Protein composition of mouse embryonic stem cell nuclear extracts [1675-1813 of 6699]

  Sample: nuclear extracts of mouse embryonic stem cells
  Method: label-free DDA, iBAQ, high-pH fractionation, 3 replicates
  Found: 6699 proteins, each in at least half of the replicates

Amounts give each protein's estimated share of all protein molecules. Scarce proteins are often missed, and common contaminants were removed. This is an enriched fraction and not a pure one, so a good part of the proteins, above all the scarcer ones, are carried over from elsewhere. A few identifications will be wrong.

{"Gene name": "Stag1", "Protein": "Cohesin subunit SA", "Share (ppm)": 67, "Detected in": "3/3", "Usual location": ""}
{"Gene name": "Faf2", "Protein": "FAS-associated factor 2", "Share (ppm)": 67, "Detected in": "3/3", "Usual location": "cytoplasm and lipid droplet"}
{"Gene name": "Mrpl27", "Protein": "Large ribosomal subunit protein bL27m", "Share (ppm)": 67, "Detected in": "3/3", "Usual location": "mitochondrion"}
{"Gene name": "Terf2", "Protein": "Telomeric repeat-binding factor 2", "Share (ppm)": 67, "Detected in": "3/3", "Usual location": "nucleus and chromosome"}
{"Gene name": "Chmp4b", "Protein": "Charged multivesicular body protein 4b", "Share (ppm)": 67, "Detected in": "3/3", "Usual location": "cytoplasm and cytosol"}
{"Gene name": "Nsrp1", "Protein": "Nuclear speckle splicing regulatory protein 1", "Share (ppm)": 67, "Detected in": "3/3", "Usual location": "nucleus"}
{"Gene name": "Nfyc", "Protein": "Nuclear transcription factor Y subunit gamma", "Share (ppm)": 67, "Detected in": "3/3", "Usual location": "nucleus"}
{"Gene name": "Tada3", "Protein": "Transcriptional adapter 3", "Share (ppm)": 66, "Detected in": "3/3", "Usual location": "nucleus"}
{"Gene name": "Psmc3ip", "Protein": "Homologous-pairing protein 2 homolog", "Share (ppm)": 66, "Detected in": "3/3", "Usual location": "nucleus"}
{"Gene name": "Ints4", "Protein": "Integrator complex subunit 4", "Share (ppm)": 66, "Detected in": "3/3", "Usual location": "nucleus and cytoplasm"}
{"Gene name": "Rab35", "Protein": "Ras-related protein Rab-35", "Share (ppm)": 66, "Detected in": "3/3", "Usual location": "cell membrane and membrane"}
{"Gene name": "Polr2f", "Protein": "DNA-directed RNA polymerases I, II, and III subunit RPABC2", "Share (ppm)": 66, "Detected in": "3/3", "Usual location": "nucleus and nucleolus"}
{"Gene name": "Csnk1a1", "Protein": "Casein kinase I isoform alpha", "Share (ppm)": 66, "Detected in": "3/3", "Usual location": "cytoplasm and cytoskeleton"}
{"Gene name": "Psmd3", "Protein": "26S proteasome non-ATPase regulatory subunit 3", "Share (ppm)": 66, "Detected in": "3/3", "Usual location": ""}
{"Gene name": "Morc2a", "Protein": "ATPase MORC2A", "Share (ppm)": 66, "Detected in": "3/3", "Usual location": "nucleus and cytoplasm"}
{"Gene name": "Cks1b", "Protein": "Cyclin-dependent kinases regulatory subunit 1", "Share (ppm)": 66, "Detected in": "3/3", "Usual location": ""}
{"Gene name": "Urb2", "Protein": "URB2 ribosome biogenesis 2 homolog (S. cerevisiae)", "Share (ppm)": 66, "Detected in": "3/3", "Usual location": ""}
{"Gene name": "Dhx30", "Protein": "ATP-dependent RNA helicase DHX30", "Share (ppm)": 66, "Detected in": "3/3", "Usual location": "cytoplasm and mitochondrion"}
{"Gene name": "Ddx41", "Protein": "Probable ATP-dependent RNA helicase DDX41", "Share (ppm)": 66, "Detected in": "3/3", "Usual location": "nucleus and cytoplasm"}
{"Gene name": "Dhx36", "Protein": "ATP-dependent DNA/RNA helicase DHX36", "Share (ppm)": 65, "Detected in": "3/3", "Usual location": "nucleus and cytoplasm"}
{"Gene name": "Enpp3", "Protein": "Ectonucleotide pyrophosphatase/phosphodiesterase family member 3", "Share (ppm)": 65, "Detected in": "3/3", "Usual location": "cell membrane and apical cell membrane"}
{"Gene name": "Eprs1", "Protein": "Bifunctional glutamate/proline--tRNA ligase", "Share (ppm)": 65, "Detected in": "3/3", "Usual location": "cytoplasm and cytosol"}
{"Gene name": "Q922M7", "Protein": "Ashwin", "Share (ppm)": 65, "Detected in": "3/3", "Usual location": "nucleus"}
{"Gene name": "Ints7", "Protein": "Integrator complex subunit 7", "Share (ppm)": 65, "Detected in": "3/3", "Usual location": "nucleus and chromosome"}
{"Gene name": "Polr2j", "Protein": "DNA-directed RNA polymerase II subunit RPB11", "Share (ppm)": 64, "Detected in": "3/3", "Usual location": "nucleus"}
{"Gene name": "Clpp", "Protein": "ATP-dependent Clp protease proteolytic subunit, mitochondrial", "Share (ppm)": 64, "Detected in": "3/3", "Usual location": "mitochondrion"}
{"Gene name": "Psmd2", "Protein": "26S proteasome non-ATPase regulatory subunit 2", "Share (ppm)": 64, "Detected in": "3/3", "Usual location": ""}
{"Gene name": "Mafg", "Protein": "Transcription factor MafG", "Share (ppm)": 64, "Detected in": "3/3", "Usual location": "nucleus"}
{"Gene name": "S100a11", "Protein": "Protein S100-A11", "Share (ppm)": 64, "Detected in": "3/3", "Usual location": "cytoplasm and nucleus"}
{"Gene name": "Gspt1", "Protein": "Eukaryotic peptide chain release factor GTP-binding subunit ERF3A", "Share (ppm)": 64, "Detected in": "3/3", "Usual location": ""}
{"Gene name": "Rpa2", "Protein": "Replication protein A 32 kDa subunit", "Share (ppm)": 64, "Detected in": "3/3", "Usual location": "nucleus and pml body"}
{"Gene name": "Acad9", "Protein": "Complex I assembly factor ACAD9, mitochondrial", "Share (ppm)": 64, "Detected in": "3/3", "Usual location": "mitochondrion"}
{"Gene name": "Mtfr1l", "Protein": "Mitochondrial fission regulator 1-like", "Share (ppm)": 64, "Detected in": "3/3", "Usual location": "mitochondrion"}
{"Gene name": "Rbis", "Protein": "Ribosomal biogenesis factor", "Share (ppm)": 64, "Detected in": "3/3", "Usual location": "nucleus and nucleolus"}
{"Gene name": "Abi1", "Protein": "Abl interactor 1", "Share (ppm)": 64, "Detected in": "3/3", "Usual location": "cytoplasm and nucleus"}
{"Gene name": "Iqgap1", "Protein": "Ras GTPase-activating-like protein IQGAP1", "Share (ppm)": 64, "Detected in": "3/3", "Usual location": "cell membrane and nucleus"}
{"Gene name": "Ehmt1", "Protein": "Histone-lysine N-methyltransferase EHMT1", "Share (ppm)": 64, "Detected in": "3/3", "Usual location": "nucleus and chromosome"}
{"Gene name": "Tgif1", "Protein": "Homeobox protein TGIF1", "Share (ppm)": 64, "Detected in": "3/3", "Usual location": "nucleus"}
{"Gene name": "Parvb", "Protein": "Beta-parvin", "Share (ppm)": 64, "Detected in": "3/3", "Usual location": "cell junction and focal adhesion"}
{"Gene name": "Dbt", "Protein": "Lipoamide acyltransferase component of branched-chain alpha-keto acid dehydrogenase complex, mitochondrial", "Share (ppm)": 64, "Detected in": "3/3", "Usual location": "mitochondrion"}
{"Gene name": "Kansl2", "Protein": "KAT8 regulatory NSL complex subunit 2", "Share (ppm)": 64, "Detected in": "3/3", "Usual location": "nucleus and mitochondrion"}
{"Gene name": "Yif1b", "Protein": "Protein YIF1B", "Share (ppm)": 63, "Detected in": "3/3", "Usual location": "endoplasmic reticulum and Golgi"}
{"Gene name": "Yju2", "Protein": "Splicing factor YJU2", "Share (ppm)": 63, "Detected in": "3/3", "Usual location": "nucleus"}
{"Gene name": "Tcf7l1", "Protein": "Transcription factor 7-like 1", "Share (ppm)": 63, "Detected in": "3/3", "Usual location": "nucleus"}
{"Gene name": "Mpg", "Protein": "DNA-3-methyladenine glycosylase", "Share (ppm)": 63, "Detected in": "3/3", "Usual location": "cytoplasm and mitochondrion"}
{"Gene name": "Mmtag2", "Protein": "Multiple myeloma tumor-associated protein 2 homolog", "Share (ppm)": 63, "Detected in": "3/3", "Usual location": ""}
{"Gene name": "Tlk2", "Protein": "Serine/threonine-protein kinase tousled-like 2", "Share (ppm)": 63, "Detected in": "3/3", "Usual location": "nucleus and nucleoplasm"}
{"Gene name": "Dnm2", "Protein": "Dynamin-2", "Share (ppm)": 63, "Detected in": "3/3", "Usual location": "cytoplasm and cytoskeleton"}
{"Gene name": "Mrps24", "Protein": "Small ribosomal subunit protein uS3m", "Share (ppm)": 63, "Detected in": "3/3", "Usual location": "mitochondrion"}
{"Gene name": "Rbm6", "Protein": "RNA binding motif protein 6", "Share (ppm)": 63, "Detected in": "3/3", "Usual location": ""}
{"Gene name": "Mrpl18", "Protein": "Large ribosomal subunit protein uL18m", "Share (ppm)": 63, "Detected in": "3/3", "Usual location": "mitochondrion"}
{"Gene name": "Pole3", "Protein": "DNA polymerase epsilon subunit 3", "Share (ppm)": 63, "Detected in": "3/3", "Usual location": "nucleus"}
{"Gene name": "Setd1a", "Protein": "Histone-lysine N-methyltransferase SETD1A", "Share (ppm)": 62, "Detected in": "3/3", "Usual location": "nucleus and chromosome"}
{"Gene name": "Mrpl58", "Protein": "Large ribosomal subunit protein mL62", "Share (ppm)": 62, "Detected in": "3/3", "Usual location": "mitochondrion"}
{"Gene name": "Zc3hc1", "Protein": "Zinc finger C3HC-type protein 1", "Share (ppm)": 62, "Detected in": "3/3", "Usual location": "nucleus"}
{"Gene name": "Cdc16", "Protein": "Cell division cycle protein 16 homolog", "Share (ppm)": 62, "Detected in": "3/3", "Usual location": ""}
{"Gene name": "Mrpl2", "Protein": "Large ribosomal subunit protein uL2m", "Share (ppm)": 62, "Detected in": "3/3", "Usual location": "mitochondrion"}
{"Gene name": "Pphln1", "Protein": "Periphilin-1", "Share (ppm)": 62, "Detected in": "3/3", "Usual location": "nucleus and cytoplasm"}
{"Gene name": "Mrpl45", "Protein": "Large ribosomal subunit protein mL45", "Share (ppm)": 62, "Detected in": "3/3", "Usual location": "mitochondrion"}
{"Gene name": "Nedd4", "Protein": "E3 ubiquitin-protein ligase NEDD4", "Share (ppm)": 62, "Detected in": "3/3", "Usual location": "cytoplasm and nucleus"}
{"Gene name": "Gigyf2", "Protein": "GRB10-interacting GYF protein 2", "Share (ppm)": 62, "Detected in": "3/3", "Usual location": ""}
{"Gene name": "Kin", "Protein": "DNA/RNA-binding protein KIN17", "Share (ppm)": 62, "Detected in": "3/3", "Usual location": "nucleus and cytoplasm"}
{"Gene name": "Virma", "Protein": "Protein virilizer homolog", "Share (ppm)": 61, "Detected in": "3/3", "Usual location": "nucleus and nucleoplasm"}
{"Gene name": "Aff4", "Protein": "AF4/FMR2 family member 4", "Share (ppm)": 61, "Detected in": "3/3", "Usual location": "nucleus and chromosome"}
{"Gene name": "Rbm38/Rbm24", "Protein": "RNA-binding protein 38", "Share (ppm)": 61, "Detected in": "3/3", "Usual location": "cytoplasm and cytosol"}
{"Gene name": "Dars1", "Protein": "Aspartate--tRNA ligase, cytoplasmic", "Share (ppm)": 61, "Detected in": "3/3", "Usual location": "cytoplasm"}
{"Gene name": "Cdkn2aip", "Protein": "CDKN2A-interacting protein", "Share (ppm)": 61, "Detected in": "3/3", "Usual location": "nucleus and nucleoplasm"}
{"Gene name": "Drap1", "Protein": "Dr1-associated corepressor", "Share (ppm)": 61, "Detected in": "3/3", "Usual location": "nucleus"}
{"Gene name": "Tfap4", "Protein": "Activator protein 4", "Share (ppm)": 61, "Detected in": "3/3", "Usual location": ""}
{"Gene name": "Tamm41", "Protein": "Phosphatidate cytidylyltransferase, mitochondrial", "Share (ppm)": 61, "Detected in": "3/3", "Usual location": "mitochondrion"}
{"Gene name": "Smc6", "Protein": "Structural maintenance of chromosomes protein 6", "Share (ppm)": 61, "Detected in": "3/3", "Usual location": "nucleus and chromosome"}
{"Gene name": "Bard1", "Protein": "BRCA1-associated RING domain protein 1", "Share (ppm)": 61, "Detected in": "3/3", "Usual location": "nucleus and cytoplasm"}
{"Gene name": "Yars2", "Protein": "Tyrosine--tRNA ligase, mitochondrial", "Share (ppm)": 61, "Detected in": "3/3", "Usual location": "mitochondrion"}
{"Gene name": "Rnf40", "Protein": "E3 ubiquitin-protein ligase BRE1B", "Share (ppm)": 61, "Detected in": "3/3", "Usual location": "nucleus"}
{"Gene name": "Txlng", "Protein": "Gamma-taxilin", "Share (ppm)": 61, "Detected in": "3/3", "Usual location": "nucleus and cytoplasm"}
{"Gene name": "Mix23", "Protein": "Protein MIX23", "Share (ppm)": 61, "Detected in": "3/3", "Usual location": ""}
{"Gene name": "Mcrs1", "Protein": "Microspherule protein 1", "Share (ppm)": 61, "Detected in": "3/3", "Usual location": ""}
{"Gene name": "Mrpl21", "Protein": "Large ribosomal subunit protein bL21m", "Share (ppm)": 61, "Detected in": "3/3", "Usual location": "mitochondrion"}
{"Gene name": "Znf24", "Protein": "Zinc finger protein 24", "Share (ppm)": 60, "Detected in": "3/3", "Usual location": "nucleus"}
{"Gene name": "Brd7", "Protein": "Bromodomain-containing protein 7", "Share (ppm)": 60, "Detected in": "3/3", "Usual location": "nucleus and chromosome"}
{"Gene name": "Bak1", "Protein": "Bcl-2 homologous antagonist/killer", "Share (ppm)": 60, "Detected in": "3/3", "Usual location": "mitochondrion"}
{"Gene name": "Mrpl41", "Protein": "Large ribosomal subunit protein mL41", "Share (ppm)": 60, "Detected in": "3/3", "Usual location": "mitochondrion"}
{"Gene name": "Calu", "Protein": "Calumenin", "Share (ppm)": 60, "Detected in": "3/3", "Usual location": "endoplasmic reticulum and Golgi"}
{"Gene name": "Psma5", "Protein": "Proteasome subunit alpha type-5", "Share (ppm)": 60, "Detected in": "3/3", "Usual location": "cytoplasm and nucleus"}
{"Gene name": "Mrpl49", "Protein": "Large ribosomal subunit protein mL49", "Share (ppm)": 60, "Detected in": "3/3", "Usual location": "mitochondrion"}
{"Gene name": "H2ac21", "Protein": "Histone H2A type 2-B", "Share (ppm)": 60, "Detected in": "3/3", "Usual location": "nucleus and chromosome"}
{"Gene name": "Akr1b1", "Protein": "Aldo-keto reductase family 1 member B1", "Share (ppm)": 60, "Detected in": "3/3", "Usual location": "cytoplasm"}
{"Gene name": "Phf14", "Protein": "PHD finger protein 14", "Share (ppm)": 60, "Detected in": "3/3", "Usual location": "nucleus and chromosome"}
{"Gene name": "Mrpl19", "Protein": "Large ribosomal subunit protein bL19m", "Share (ppm)": 60, "Detected in": "3/3", "Usual location": "mitochondrion"}
{"Gene name": "Tmem43", "Protein": "Transmembrane protein 43", "Share (ppm)": 60, "Detected in": "3/3", "Usual location": "endoplasmic reticulum and nucleus"}
{"Gene name": "Ska3", "Protein": "SKA complex subunit 3", "Share (ppm)": 60, "Detected in": "3/3", "Usual location": "cytoplasm and cytoskeleton"}
{"Gene name": "Mrps9", "Protein": "Small ribosomal subunit protein uS9m", "Share (ppm)": 60, "Detected in": "3/3", "Usual location": "mitochondrion"}
{"Gene name": "Gabpa", "Protein": "GA-binding protein alpha chain", "Share (ppm)": 60, "Detected in": "3/3", "Usual location": "nucleus"}
{"Gene name": "Ddx20", "Protein": "Probable ATP-dependent RNA helicase DDX20", "Share (ppm)": 59, "Detected in": "3/3", "Usual location": "cytoplasm and nucleus"}
{"Gene name": "Lrrc47", "Protein": "Leucine-rich repeat-containing protein 47", "Share (ppm)": 59, "Detected in": "3/3", "Usual location": ""}
{"Gene name": "Map1lc3b", "Protein": "Microtubule-associated protein 1 light chain 3 beta", "Share (ppm)": 59, "Detected in": "3/3", "Usual location": "cytoplasmic vesicle and autophagosome membrane"}
{"Gene name": "Purb", "Protein": "Transcriptional regulator protein Pur-beta", "Share (ppm)": 59, "Detected in": "3/3", "Usual location": "nucleus"}
{"Gene name": "Spcs3", "Protein": "Signal peptidase complex subunit 3", "Share (ppm)": 59, "Detected in": "3/3", "Usual location": "endoplasmic reticulum"}
{"Gene name": "Psat1", "Protein": "Phosphoserine aminotransferase", "Share (ppm)": 59, "Detected in": "3/3", "Usual location": ""}
{"Gene name": "Txnl4a", "Protein": "Thioredoxin-like protein 4A", "Share (ppm)": 59, "Detected in": "3/3", "Usual location": "nucleus"}
{"Gene name": "Copb2", "Protein": "Coatomer subunit beta'", "Share (ppm)": 59, "Detected in": "3/3", "Usual location": "cytoplasm and cytosol"}
{"Gene name": "Cenpc", "Protein": "Centromere protein C", "Share (ppm)": 59, "Detected in": "3/3", "Usual location": "nucleus and chromosome"}
{"Gene name": "Lemd3", "Protein": "Inner nuclear membrane protein Man1", "Share (ppm)": 58, "Detected in": "3/3", "Usual location": "nucleus"}
{"Gene name": "Cnot3", "Protein": "CCR4-NOT transcription complex subunit 3", "Share (ppm)": 58, "Detected in": "3/3", "Usual location": "nucleus and cytoplasm"}
{"Gene name": "Glg1", "Protein": "Golgi apparatus protein 1", "Share (ppm)": 58, "Detected in": "3/3", "Usual location": "cell membrane and Golgi"}
{"Gene name": "Mrps2", "Protein": "Small ribosomal subunit protein uS2m", "Share (ppm)": 58, "Detected in": "3/3", "Usual location": "mitochondrion"}
{"Gene name": "Mapk1", "Protein": "Mitogen-activated protein kinase 1", "Share (ppm)": 58, "Detected in": "3/3", "Usual location": "cytoplasm and cytoskeleton"}
{"Gene name": "Mrpl50", "Protein": "Large ribosomal subunit protein mL50", "Share (ppm)": 58, "Detected in": "3/3", "Usual location": "mitochondrion"}
{"Gene name": "Timm23", "Protein": "Mitochondrial import inner membrane translocase subunit Tim23", "Share (ppm)": 58, "Detected in": "3/3", "Usual location": "mitochondrion"}
{"Gene name": "Pdlim7", "Protein": "PDZ and LIM domain protein 7", "Share (ppm)": 58, "Detected in": "3/3", "Usual location": "cytoplasm and cytoskeleton"}
{"Gene name": "Tead1", "Protein": "Transcriptional enhancer factor TEF-1", "Share (ppm)": 58, "Detected in": "3/3", "Usual location": "nucleus"}
{"Gene name": "Actr8", "Protein": "Actin-related protein 8", "Share (ppm)": 58, "Detected in": "3/3", "Usual location": "nucleus and chromosome"}
{"Gene name": "rp9", "Protein": "Retinitis pigmentosa 9 protein homolog", "Share (ppm)": 58, "Detected in": "3/3", "Usual location": "nucleus"}
{"Gene name": "Psmd12", "Protein": "26S proteasome non-ATPase regulatory subunit 12", "Share (ppm)": 58, "Detected in": "3/3", "Usual location": ""}
{"Gene name": "Znf48", "Protein": "Zinc finger protein 48", "Share (ppm)": 58, "Detected in": "3/3", "Usual location": "nucleus"}
{"Gene name": "Derl2", "Protein": "Derlin-2", "Share (ppm)": 57, "Detected in": "2/3", "Usual location": "endoplasmic reticulum"}
{"Gene name": "Mcm3ap", "Protein": "Germinal-center associated nuclear protein", "Share (ppm)": 57, "Detected in": "3/3", "Usual location": "cytoplasm and nucleus"}
{"Gene name": "Psmd4", "Protein": "26S proteasome non-ATPase regulatory subunit 4", "Share (ppm)": 57, "Detected in": "3/3", "Usual location": ""}
{"Gene name": "Kdm2a", "Protein": "Lysine-specific demethylase 2A", "Share (ppm)": 57, "Detected in": "3/3", "Usual location": "nucleus and nucleoplasm"}
{"Gene name": "Polr1d", "Protein": "DNA-directed RNA polymerases I and III subunit RPAC2", "Share (ppm)": 57, "Detected in": "3/3", "Usual location": "nucleus and nucleolus"}
{"Gene name": "Mars1", "Protein": "Methionine--tRNA ligase, cytoplasmic", "Share (ppm)": 57, "Detected in": "3/3", "Usual location": "cytoplasm and cytosol"}
{"Gene name": "Mat2a", "Protein": "S-adenosylmethionine synthase isoform type-2", "Share (ppm)": 57, "Detected in": "3/3", "Usual location": ""}
{"Gene name": "Tnpo1", "Protein": "Transportin-1", "Share (ppm)": 57, "Detected in": "3/3", "Usual location": "cytoplasm and nucleus"}
{"Gene name": "Ppp1r9b", "Protein": "Neurabin-2", "Share (ppm)": 57, "Detected in": "3/3", "Usual location": "cytoplasm and cytoskeleton"}
{"Gene name": "Aaas", "Protein": "Aladin", "Share (ppm)": 57, "Detected in": "3/3", "Usual location": "nucleus and nuclear pore complex"}
{"Gene name": "Gtf2h1", "Protein": "General transcription factor IIH subunit 1", "Share (ppm)": 57, "Detected in": "3/3", "Usual location": "nucleus"}
{"Gene name": "Fis1", "Protein": "Mitochondrial fission 1 protein", "Share (ppm)": 57, "Detected in": "3/3", "Usual location": "mitochondrion and peroxisome"}
{"Gene name": "Zic3", "Protein": "Zinc finger protein ZIC 3", "Share (ppm)": 57, "Detected in": "3/3", "Usual location": "nucleus and cytoplasm"}
{"Gene name": "Naa10", "Protein": "N-alpha-acetyltransferase 10", "Share (ppm)": 57, "Detected in": "3/3", "Usual location": "cytoplasm and nucleus"}
{"Gene name": "Chek1", "Protein": "Serine/threonine-protein kinase Chk1", "Share (ppm)": 57, "Detected in": "3/3", "Usual location": "nucleus and chromosome"}
{"Gene name": "Cttnbp2nl", "Protein": "CTTNBP2 N-terminal-like protein", "Share (ppm)": 57, "Detected in": "3/3", "Usual location": "cell projection and lamellipodium"}
{"Gene name": "Mrpl39", "Protein": "Large ribosomal subunit protein mL39", "Share (ppm)": 57, "Detected in": "3/3", "Usual location": "mitochondrion"}
{"Gene name": "Khdrbs3", "Protein": "KH domain-containing, RNA-binding, signal transduction-associated protein 3", "Share (ppm)": 56, "Detected in": "3/3", "Usual location": "nucleus"}
{"Gene name": "Dhx38", "Protein": "Pre-mRNA-splicing factor ATP-dependent RNA helicase PRP16", "Share (ppm)": 56, "Detected in": "3/3", "Usual location": ""}
{"Gene name": "Ahnak", "Protein": "AHNAK nucleoprotein", "Share (ppm)": 56, "Detected in": "3/3", "Usual location": ""}
{"Gene name": "Vrk3", "Protein": "Serine/threonine-protein kinase VRK3", "Share (ppm)": 56, "Detected in": "3/3", "Usual location": "nucleus and cytoplasm"}
{"Gene name": "Khdc4", "Protein": "KH homology domain-containing protein 4", "Share (ppm)": 56, "Detected in": "3/3", "Usual location": "nucleus and cytoplasm"}
{"Gene name": "Terf2ip", "Protein": "Telomeric repeat-binding factor 2-interacting protein 1", "Share (ppm)": 56, "Detected in": "3/3", "Usual location": "nucleus and cytoplasm"}
{"Gene name": "Dynll2", "Protein": "Dynein light chain 2, cytoplasmic", "Share (ppm)": 56, "Detected in": "3/3", "Usual location": "cytoplasm and cytoskeleton"}